# UBE2D3 – Ubiquitin-conjugating enzyme E2 D3, Homo sapiens (entries 1 to 216 of 433)

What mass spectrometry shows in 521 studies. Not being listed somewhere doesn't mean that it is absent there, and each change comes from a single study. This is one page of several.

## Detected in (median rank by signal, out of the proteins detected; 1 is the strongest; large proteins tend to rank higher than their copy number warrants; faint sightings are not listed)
- jejunal enteroids | rank 220 of 6700 (1 study)
- teratoma | rank 170 of 3400 (1 study)
- IMR-90 cells | rank 270 of 7500 (1 study)
- endothelial colony forming cells | rank 310 of 8300 (1 study)
- DAOY cells | rank 280 of 7000 (1 study)
- Merkel cell carcinoma xenograft tumor (Homo sapiens with Mus musculus) | rank 380 of 11000 (1 study)
- jejunal mucosa | rank 330 of 6400 (1 study)
- NCI-H660 cells | rank 460 of 9500 (1 study)
- HEK293 Flp-In cells | rank 450 of 8400 (1 study)
- Flp-In 293 cells | rank 440 of 7700 (1 study)
- DLD-1 cells | rank 490 of 8900 (3 studies, 270 to 600)
- hepatic progenitor cells | rank 310 of 3400 (1 study)
- brain organoids (Homo sapiens with Oropouche virus) | rank 400 of 5200 (1 study)
- H1299 cells | rank 480 of 7500 (2 studies, 400 to 560)
- intestinal epithelial cell monolayers | rank 410 of 5500 (1 study)
- BT-20 cells | rank 360 of 4000 (1 study)
- OPM-2 cells | rank 530 of 8100 (1 study)
- HMEC-1 cells | rank 340 of 3300 (1 study)
- stratum corneum | rank 360 of 3500 (1 study)
- CD8+ CAR-T cells | rank 480 of 6400 (1 study)
- colon cancer cells | rank 490 of 6100 (1 study)
- HCT-15 cells | rank 500 of 5900 (2 studies, 270 to 730)
- myotubes | rank 460 of 4800 (1 study)
- CD4+ CAR-T cells | rank 480 of 5100 (1 study)
- MDA-MB-415 cells | rank 460 of 4000 (1 study)
- LP-1 cells | rank 680 of 8100 (1 study)
- mobilized peripheral blood CD34+ cells | rank 700 of 8300 (1 study)
- differentiated neural progenitor cells | rank 600 of 5900 (1 study)
- rectal cancer | rank 500 of 4000 (1 study)
- leukemic stem/progenitor cells | rank 700 of 7800 (1 study)
- HD-MB03 cells | rank 530 of 4300 (2 studies, 450 to 600)
- cerebral cortex | rank 600 of 5600 (3 studies, 200 to 2000)
- HFF-1 cells | rank 650 of 6500 (2 studies, 180 to 1100)
- HMy2.C1R cells | rank 710 of 7700 (1 study)
- HCC1937 cells | rank 520 of 4100 (1 study)
- PC-3 cells | rank 680 of 6900 (5 studies, 460 to 1600)
- pancreatic stellate cells | rank 530 of 4200 (1 study)
- jejunal enterocytes | rank 650 of 6200 (1 study)
- exocrine pancreas | rank 660 of 5800 (2 studies, 560 to 760)
- EGI-1 cells | rank 680 of 5800 (1 study)
- KGN cells | rank 590 of 4200 (2 studies, 500 to 670)
- temporal lobe | rank 560 of 3800 (1 study)
- hepatocyte-like cells | rank 520 of 3300 (1 study)
- hTERT RPE-1 cells | rank 770 of 7100 (3 studies, 670 to 3400)
- H460 cells | rank 630 of 4800 (2 studies, 230 to 1000)
- bone marrow | rank 400 of 1900 (1 study)
- naive T cells | rank 700 of 5400 (1 study)
- anterior lens capsule | rank 720 of 5500 (1 study)
- enteroids | rank 770 of 6300 (1 study)
- SQ20B cells | rank 560 of 3200 (1 study)
- JSQ-3 cells | rank 580 of 3300 (1 study)
- cardiac organoids | rank 620 of 3700 (1 study)
- LNCaP cells | rank 750 of 5300 (4 studies, 400 to 2200)
- reticulocytes | rank 350 of 1200 (1 study)
- patient-derived tumoroids | rank 850 of 6600 (1 study)
- memory T cells | rank 790 of 5500 (1 study)
- iPSC-derived midbrain dopaminergic neurons | rank 880 of 6800 (2 studies, 180 to 1600)
- PSN1 cells | rank 1000 of 8900 (1 study)
- head and neck squamous cell carcinoma tumor | rank 1000 of 9200 (1 study)
- tear fluid | rank 570 of 2700 (4 studies, 430 to 1400)
- ChiPS4 cells | rank 690 of 3900 (1 study)
- tumor interstitial fluid | rank 530 of 2200 (1 study)
- Ramos cells | rank 840 of 5500 (4 studies, 320 to 1700)
- K562 cells | rank 860 of 5600 (7 studies, 540 to 2800)
- Huh7 xenograft tumor (Homo sapiens with Mus musculus) | rank 760 of 4400 (1 study)
- red blood cells | rank 320 of 760 (1 study)
- RPE1 cells | rank 780 of 4300 (2 studies, 620 to 930)
- temporal cortex | rank 870 of 5300 (1 study)
- occipital cortex | rank 740 of 3800 (1 study)
- Panc-1 cells | rank 970 of 6600 (3 studies, 380 to 1800)
- NCI-H1650 cells | rank 690 of 3300 (1 study)
- interventricular septum | rank 890 of 5400 (1 study)
- A375 cells | rank 940 of 5700 (6 studies, 320 to 2400)
- WM239A cells | rank 1100 of 7200 (1 study)
- UM-UC-3 cells | rank 920 of 5200 (1 study)
- articular chondrocytes | rank 1100 of 7200 (1 study)
- MCF10A cells | rank 1100 of 7200 (5 studies, 550 to 4200)
- colon organoids | rank 1100 of 7500 (1 study)
- cerebral organoids | rank 1000 of 6100 (4 studies, 760 to 1800)
- HCT116 cells | rank 980 of 5600 (14 studies, middle half 610 to 2100)
- BJ fibroblasts | rank 670 of 2500 (1 study)
- gastric tumor tissue immune cells | rank 550 of 1600 (1 study)
- U-87 MG cells | rank 1200 of 7400 (3 studies, 470 to 1700)
- HT-1080 cells | rank 1100 of 6900 (2 studies, 430 to 1900)
- HEK293T cells | rank 950 of 4700 (16 studies, middle half 620 to 1400)
- MM.1S cells | rank 980 of 5000 (4 studies, 460 to 3500)
- prostate | rank 960 of 4700 (2 studies, 330 to 1600)
- trophectoderm-like cells | rank 1300 of 8600 (1 study)
- U2OS cells | rank 1100 of 5900 (6 studies, 370 to 3200)
- transplanted colon organoids | rank 970 of 4700 (1 study)
- CD8+ T cells | rank 650 of 2100 (3 studies, 520 to 1100)
- OE33 cells | rank 1100 of 5500 (1 study)
- intrahepatic cholangiocarcinoma cell lines | rank 750 of 2700 (1 study)
- appendix | rank 660 of 2000 (1 study)
- melanoma | rank 1000 of 4800 (1 study)
- Ewing sarcoma cells | rank 1300 of 7300 (1 study)
- substantia nigra | rank 1100 of 5200 (1 study)
- SCC61 cells | rank 850 of 3300 (1 study)
- A549 cells | rank 1200 of 6200 (15 studies, middle half 970 to 2600)
- nasal epithelium ALI culture | rank 990 of 4300 (1 study)
- T cells | rank 960 of 3900 (6 studies, 350 to 1500)
- medulloblastoma | rank 1300 of 7200 (1 study)
- HT-29 cells | rank 1300 of 7100 (4 studies, 340 to 3800)
- MIA PaCa-2 cells | rank 1100 of 5000 (4 studies, 440 to 2800)
- A2780 cells | rank 1100 of 4800 (2 studies, 630 to 1500)
- T-REx-293 cells | rank 1100 of 5200 (1 study)
- THP-1 cells | rank 1100 of 4600 (6 studies, 350 to 1800)
- sperm | rank 780 of 2400 (4 studies, 400 to 1400)
- gastric tumor stroma | rank 630 of 1500 (1 study)
- OVCAR-3 cells | rank 1200 of 6000 (2 studies, 840 to 1600)
- LNCaP AI cells | rank 1300 of 6700 (1 study)
- bone marrow reticulocytes | rank 670 of 1700 (1 study)
- liver | rank 1100 of 4700 (9 studies, middle half 980 to 2100)
- HEK293 cells | rank 1000 of 4100 (20 studies, middle half 640 to 1500)
- dermal lymphatic endothelial cells | rank 1100 of 4600 (1 study)
- OECM-1 cells | rank 1300 of 6700 (1 study)
- CD4+ T cells | rank 1400 of 7700 (1 study)
- frontal lobe | rank 900 of 3000 (1 study)
- aortic smooth muscle cells | rank 1200 of 5300 (1 study)
- epidermal keratinocytes | rank 980 of 3400 (2 studies, 640 to 1300)
- nasal epithelium ALI culture (Homo sapiens with Severe acute respiratory syndrome coronavirus 2) | rank 1100 of 4300 (1 study)
- exocrine pancreas parenchyma | rank 840 of 2500 (1 study)
- frontal cortex | rank 1000 of 3700 (3 studies, 440 to 1200)
- prostate cancer cells | rank 1500 of 8400 (2 studies, 490 to 2600)
- hESC-derived organoids | rank 1400 of 7200 (1 study)
- infrarenal aorta | rank 820 of 2300 (1 study)
- bronchoalveolar lavage fluid | rank 760 of 2000 (3 studies, 550 to 1300)
- H4 neuroglioma cells | rank 1000 of 3500 (1 study)
- uterine fluid | rank 840 of 2400 (1 study)
- TT cells | rank 1500 of 8100 (1 study)
- pancreatic duct-like organoids | rank 1200 of 5200 (2 studies, 1200 to 1300)
- podocytes | rank 850 of 2400 (1 study)
- pancreatic stroma | rank 770 of 2000 (1 study)
- AMO-1 cells | rank 890 of 2600 (1 study)
- ACHN cells | rank 1000 of 3400 (1 study)
- H1975 cells | rank 950 of 3000 (1 study)
- RCC4 cells | rank 1400 of 6300 (1 study)
- H441 cells | rank 1300 of 5500 (2 studies, 540 to 2000)
- sputum | rank 540 of 960 (1 study)
- PEER cells | rank 1000 of 3400 (1 study)
- A-498 cells | rank 1000 of 3300 (1 study)
- H9 embryonic stem cells | rank 1200 of 4600 (1 study)
- stem cell-derived cardiomyocyte aggregates | rank 1100 of 4000 (1 study)
- meninges | rank 980 of 3100 (1 study)
- entorhinal cortex | rank 1200 of 4800 (1 study)
- hTERT-BJ-5ta fibroblasts | rank 850 of 2300 (1 study)
- perirhinal cortex | rank 1200 of 4900 (1 study)
- 786-O cells | rank 710 of 1600 (1 study)
- gingival fibroblasts (Homo sapiens with Human alphaherpesvirus 1) | rank 1300 of 5200 (1 study)
- ECRF24 cells | rank 1000 of 3300 (1 study)
- 92-1 cells | rank 970 of 2900 (1 study)
- MDA-MB-231 cells | rank 1200 of 4800 (16 studies, middle half 550 to 1800)
- skin tumor | rank 1400 of 6500 (1 study)
- ovary | rank 860 of 2300 (1 study)
- KM12 cells | rank 1500 of 6700 (1 study)
- ocular surface | rank 720 of 1600 (1 study)
- colon goblet cells | rank 1500 of 6800 (1 study)
- ALL-SIL cells | rank 1000 of 3300 (1 study)
- heart | rank 1200 of 4200 (1 study)
- white matter | rank 670 of 1400 (3 studies, 530 to 770)
- iPSC-derived podocytes | rank 1100 of 3400 (1 study)
- SeAx cells | rank 1100 of 3500 (1 study)
- induced pluripotent stem cells | rank 1200 of 4000 (9 studies, middle half 1100 to 2300)
- pancreas | rank 1200 of 4100 (2 studies, 1000 to 1300)
- iPS cells | rank 1200 of 3800 (4 studies, 810 to 1400)
- blood platelets | rank 1100 of 3200 (3 studies, 940 to 2700)
- THP-1 macrophages | rank 1300 of 4800 (6 studies, 360 to 1700)
- skeletal muscle | rank 820 of 1900 (4 studies, 480 to 1500)
- KARPAS-45 cells | rank 1100 of 3400 (1 study)
- gastric cancer cell lines | rank 1700 of 7500 (1 study)
- skin | rank 1200 of 3700 (5 studies, 240 to 1800)
- BT12 cells | rank 940 of 2400 (1 study)
- oral squamous cell carcinoma | rank 1300 of 4600 (1 study)
- MCF-7 cells | rank 1300 of 4600 (16 studies, middle half 980 to 2700)
- cerebellum | rank 1200 of 3600 (2 studies, 430 to 1900)
- gastric tumor tissue | rank 750 of 1500 (1 study)
- neural stem cell spheroids | rank 1000 of 2600 (1 study)
- Caki-1 cells | rank 1000 of 2800 (2 studies, 750 to 1300)
- CCRF-CEM cells | rank 1200 of 3600 (1 study)
- primary hepatocytes | rank 1500 of 5400 (2 studies, 1100 to 1800)
- A549 cells (Homo sapiens with Influenza B virus) | rank 1500 of 5300 (1 study)
- LOUCY cells | rank 1200 of 3600 (1 study)
- SW620 cells | rank 1700 of 7200 (2 studies, 350 to 3100)
- prefrontal cortex | rank 830 of 1600 (3 studies, 650 to 4000)
- coronary artery smooth muscle cells | rank 1200 of 3400 (1 study)
- MOLT-16 cells | rank 1200 of 3400 (1 study)
- glioblastoma stem cells | rank 1200 of 3400 (1 study)
- intermediate monocytes | rank 1400 of 4100 (1 study)
- Tig120 fibroblasts | rank 1200 of 3500 (1 study)
- P12-ICHIKAWA cells | rank 1200 of 3300 (1 study)
- induced hepatocytes | rank 1600 of 5900 (1 study)
- HSB-2 cells | rank 1200 of 3300 (1 study)
- hippocampus | rank 1400 of 4200 (3 studies, 930 to 1600)
- low-grade serous ovarian carcinoma cell lines | rank 1600 of 5500 (1 study)
- BeWo b30 cells | rank 1400 of 4000 (1 study)
- GAMG cells | rank 1800 of 7400 (1 study)
- monocytes | rank 1200 of 3000 (3 studies, 900 to 1200)
- T24 cells | rank 1700 of 6400 (2 studies, 1700 to 1800)
- SK-MEL-28 cells | rank 1200 of 3100 (1 study)
- HPNE cells | rank 1500 of 4900 (1 study)
- NCI-H838 cells | rank 1200 of 3100 (1 study)
- HPB-ALL cells | rank 1300 of 3200 (1 study)
- OE19 cells | rank 1300 of 3200 (1 study)
- monocyte-derived macrophages | rank 1700 of 5800 (3 studies, 980 to 1700)
- DKFZ-BT40 cells | rank 1700 of 5600 (1 study)
- N/TERT keratinocytes | rank 1500 of 4700 (1 study)
- iPSC-derived neurons | rank 1700 of 5500 (2 studies, 1400 to 2000)
- SK-N-BE(2) cells (Homo sapiens with Human alphaherpesvirus 3) | rank 1700 of 5600 (1 study)
- ovarian tumor | rank 1900 of 7300 (1 study)
- HepG2 cells | rank 1600 of 5300 (9 studies, middle half 1100 to 1900)
- skeletal muscle fibers | rank 1000 of 2000 (2 studies, 360 to 1700)
- Huh7 cells (Homo sapiens with Severe acute respiratory syndrome coronavirus 2) | rank 1500 of 4200 (1 study)
- oocytes | rank 1000 of 1900 (1 study)
- Huh7 cells | rank 2000 of 7700 (4 studies, 330 to 4700)
- DKFZ-BT66 cells | rank 1800 of 5700 (1 study)
- SK-OV-3 cells | rank 1700 of 4800 (1 study)